IL-4 treatment versus untreated mouse RAW264.7 macrophages

Mouse RAW264.7 macrophage-like cells were treated with interleukin-4 for 48 hours to induce alternative (M2) activation and compared with untreated cells. IL-4 signals through STAT6 and in mouse macrophages induces receptors such as the mannose receptor (CD206) and galactose-type lectins.

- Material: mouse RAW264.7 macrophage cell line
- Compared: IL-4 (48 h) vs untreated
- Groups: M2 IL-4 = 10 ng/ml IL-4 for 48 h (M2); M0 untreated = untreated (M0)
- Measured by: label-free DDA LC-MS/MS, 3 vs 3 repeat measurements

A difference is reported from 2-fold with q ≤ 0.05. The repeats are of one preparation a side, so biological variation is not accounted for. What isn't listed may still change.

Of 4811 proteins tested, 60 were higher and 37 lower in “M2 IL-4” than in “M0 untreated”.

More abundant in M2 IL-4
- Clec10a (C-type lectin domain family 10 member A) [110×, 3/3 agree]
- Samsn1 (SAM domain-containing protein SAMSN-1) [15×, 3/3 agree]
- Casp6 (Caspase-6) [10×, 3/3 agree]
- Etv3 (ETS translocation variant 3) [9.4×, 3/3 agree]
- Itgb7 (Integrin beta-7) [7.3×, 3/3 agree]
- Men1 (Menin) [7.1×, 2/2 agree]
- Lrrc25 (Leucine-rich repeat-containing protein 25) [6.5×, 3/3 agree]
- Hfe (Hereditary hemochromatosis protein homolog) [6.4×, 3/3 agree]
- Scrib (Protein scribble homolog) [5.4×, 3/3 agree]
- Usp18 (Ubl carboxyl-terminal hydrolase 18) [5.1×, 3/3 agree]
- Ifit3 (Interferon-induced protein with tetratricopeptide repeats 3) [4.9×, 3/3 agree]
- Nfkbia (NF-kappa-B inhibitor alpha) [4.6×, 3/3 agree]
- Selenbp1 (Methanethiol oxidase) [4.4×, 3/3 agree]
- Adgre1 (Adhesion G protein-coupled receptor E1) [4.3×, 3/3 agree]
- Ccdc51 (Mitochondrial potassium channel) [4.2×, 3/3 agree]
- Rab11fip5 (Rab11 family-interacting protein 5) [3.7×, 3/3 agree]
- Cd74 (H-2 class II histocompatibility antigen gamma chain) [3.5×, 3/3 agree]
- Cttnbp2nl (CTTNBP2 N-terminal-like protein) [3.5×, 3/3 agree]
- Cd36 (Platelet glycoprotein 4) [3.5×, 3/3 agree]
- Tm9sf1 (Transmembrane 9 superfamily member 1) [3.5×, 3/3 agree]
- Aifm2 (Ferroptosis suppressor protein 1) [3.4×, 3/3 agree]
- Ass1 (Argininosuccinate synthase) [3.1×, 3/3 agree]
- Tax1bp1 (Tax1-binding protein 1 homolog) [3.1×, 3/3 agree]
- Cd86 (T-lymphocyte activation antigen CD86) [3.1×, 3/3 agree]
- Spart (Spartin) [2.9×, 3/3 agree]
- Cd300ld3 (CMRF35-like molecule 3) [2.7×, 3/3 agree]
- Grk6 (G protein-coupled receptor kinase 6) [2.7×, 3/3 agree]
- Wdfy2 (WD repeat and FYVE domain-containing protein 2) [2.6×, 3/3 agree]
- Ptpro (Receptor-type tyrosine-protein phosphatase O) [2.6×, 3/3 agree]
- Tcf25 (Ribosome quality control complex subunit TCF25) [2.6×, 3/3 agree]
- Fyn (Tyrosine-protein kinase Fyn) [2.6×, 3/3 agree]
- Trappc6a (Trafficking protein particle complex subunit 6A) [2.5×, 3/3 agree]
- Gys1 (Glycogen [starch] synthase, muscle) [2.5×, 3/3 agree]
- Diablo (Diablo IAP-binding mitochondrial protein) [2.5×, 3/3 agree]
- Bet1 (BET1 homolog) [2.4×, 3/3 agree]
- Gtpbp8 (GTP-binding protein 8) [2.4×, 3/3 agree]
- Klc4 (Kinesin light chain 4) [2.4×, 3/3 agree]
- C5ar1 (C5a anaphylatoxin chemotactic receptor 1) [2.3×, 3/3 agree]
- Cd81 (CD81 antigen) [2.3×, 3/3 agree]
- Lclat1 (Lysocardiolipin acyltransferase 1) [2.3×, 3/3 agree]
- Ephx1 (Epoxide hydrolase 1) [2.3×, 3/3 agree]
- Avil (Advillin) [2.3×, 3/3 agree]
- Appl2 (DCC-interacting protein 13-beta) [2.3×, 3/3 agree]
- Vav3 (Guanine nucleotide exchange factor VAV3) [2.3×, 3/3 agree]
- Smap2 (Stromal membrane-associated protein 2) [2.3×, 3/3 agree]
- Slc25a20 (Mitochondrial carnitine/acylcarnitine carrier protein) [2.3×, 3/3 agree]
- Ndrg1 (Protein NDRG1) [2.2×, 3/3 agree]
- Slc12a7 (Solute carrier family 12 member 7) [2.2×, 3/3 agree]
- Ptpmt1 (Phosphatidylglycerophosphatase and protein-tyrosine phosphatase 1) [2.2×, 3/3 agree]
- Sptbn1 (Spectrin beta chain, non-erythrocytic 1) [2.1×, 3/3 agree]
- Mtpap (Poly(A) RNA polymerase, mitochondrial) [2.1×, 3/3 agree]
- Vps39 (Vam6/Vps39-like protein) [2.1×, 3/3 agree]
- Wdr70 (WD repeat-containing protein 70) [2.1×, 3/3 agree]
- Mad1l1 (Mitotic spindle assembly checkpoint protein MAD1) [2×, 3/3 agree]

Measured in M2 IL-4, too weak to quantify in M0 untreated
- Mrc1 (Macrophage mannose receptor 1) [3/3 replicates]
- Vsir (V-type immunoglobulin domain-containing suppressor of T-cell activation) [3/3 replicates]
- Cdc42se2 (CDC42 small effector protein 2) [3/3 replicates]
- Tjp2 (Tight junction protein 2) [3/3 replicates]
- Rdh14 (Retinol dehydrogenase 14) [3/3 replicates]
- C3ar1 (C3a anaphylatoxin chemotactic receptor) [3/3 replicates]

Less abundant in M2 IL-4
- Znf787 (Zinc finger protein 787) [12×, 2/2 agree]
- Itga5 (Integrin alpha-5) [9.4×, 3/3 agree]
- Chlsn (Cholesin) [6.8×, 3/3 agree]
- Gpr84 (G-protein coupled receptor 84) [6.5×, 3/3 agree]
- Scaf1 (Splicing factor, arginine/serine-rich 19) [6×, 3/3 agree]
- Pxn (Paxillin) [5.9×, 3/3 agree]
- Mpeg1 (Macrophage-expressed gene 1 protein) [5×, 3/3 agree]
- Tgm2 (Protein-glutamine gamma-glutamyltransferase 2) [4.4×, 3/3 agree]
- Phf8 (Histone lysine demethylase PHF8) [4×, 3/3 agree]
- Calcrl (Calcitonin gene-related peptide type 1 receptor) [4×, 2/2 agree]
- Zfp36l2 (mRNA decay activator protein ZFP36L2) [3.7×, 3/3 agree]
- Phc2 (Polyhomeotic-like protein 2) [3.6×, 3/3 agree]
- Spp1 (Osteopontin) [3.5×, 3/3 agree]
- Rnps1 (RNA-binding protein with serine-rich domain 1) [3.3×, 3/3 agree]
- Ccnc (Cyclin-C) [3.1×, 3/3 agree]
- Ifitm3 (Interferon-induced transmembrane protein 3) [3.1×, 3/3 agree]
- Mfge8 (Lactadherin) [2.9×, 3/3 agree]
- Gtf2i (General transcription factor II-I) [2.8×, 3/3 agree]
- Acsf3 (Malonate--CoA ligase ACSF3, mitochondrial) [2.7×, 2/2 agree]
- Phactr4 (Phosphatase and actin regulator 4) [2.6×, 3/3 agree]
- Milr1 (Allergin-1) [2.4×, 3/3 agree]
- Zranb2 (Zinc finger Ran-binding domain-containing protein 2) [2.4×, 3/3 agree]
- Zc3h18 (Zinc finger CCCH domain-containing protein 18) [2.4×, 3/3 agree]
- Acss2 (Acetyl-coenzyme A synthetase, cytoplasmic) [2.3×, 3/3 agree]
- Scarb1 (Scavenger receptor class B member 1) [2.2×, 3/3 agree]
- Ggcx (Vitamin K-dependent gamma-carboxylase) [2.2×, 3/3 agree]
- Cd14 (Monocyte differentiation antigen CD14) [2.2×, 3/3 agree]
- Dnajb1 (DnaJ homolog subfamily B member 1) [2.2×, 3/3 agree]
- Pex10 (Peroxisome biogenesis factor 10) [2.2×, 3/3 agree]
- Fth1 (Ferritin heavy chain) [2.1×, 3/3 agree]
- Isg15 (Ubiquitin-like protein ISG15) [2.1×, 3/3 agree]
- Ppt2 (Lysosomal thioesterase PPT2) [2.1×, 3/3 agree]
- Tlr2 (Toll-like receptor 2) [2.1×, 3/3 agree]
- Ttn (Titin) [2×, 3/3 agree]
- Slc38a2 (Sodium-coupled neutral amino acid symporter 2) [2×, 3/3 agree]

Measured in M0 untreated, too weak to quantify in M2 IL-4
- Med21 (Mediator of RNA polymerase II transcription subunit 21) [3/3 replicates]
- Marf1 (Meiosis regulator and mRNA stability factor 1) [3/3 replicates]

The strongest increases are the alternative-activation markers Clec10a (MGL1), up about 107-fold, and the mannose receptor Mrc1, which was detected only in treated cells; Cd36 and the MHC class II chaperone Cd74 also rise. A few interferon-related proteins (Ifit3, Usp18) increased modestly as well, and transglutaminase 2 (Tgm2) fell. The replicates are repeat injections of one pooled lysate per condition.